Danio rerio sec24d – Protein transport protein Sec24D [F1QRB4]

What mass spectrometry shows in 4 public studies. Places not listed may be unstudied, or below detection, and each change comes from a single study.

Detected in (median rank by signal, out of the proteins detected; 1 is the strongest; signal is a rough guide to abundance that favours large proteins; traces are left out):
  embryo [#1400 of 7700 (1 study)]
  liver [#1300 of 5200 (1 study)]
  PAC2 cells [#1600 of 6400 (1 study)]
  larval trunk [#2400 of 5700 (1 study)]